**Equus caballus TARDBP – TAR DNA-binding protein 43**

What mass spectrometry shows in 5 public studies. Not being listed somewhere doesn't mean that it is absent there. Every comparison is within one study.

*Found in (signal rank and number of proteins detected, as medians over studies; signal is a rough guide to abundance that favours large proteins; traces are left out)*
* endometrium; #920 of 2000 (1 study)
* myofibroblasts; #1200 of 3200 (1 study)
* articular cartilage; #1500 of 3000 (1 study)
* right ventricle; #2000 of 4600 (1 study)
* left ventricle; #2000 of 4500 (1 study)
* right atrium; #2100 of 4800 (1 study)
* left atrium; #2000 of 4500 (1 study)
* superficial digital flexor tendon; #2400 of 4600 (1 study)
* common digital extensor tendon; #2300 of 3800 (1 study)
* deep digital flexor tendon; #2500 of 3900 (1 study)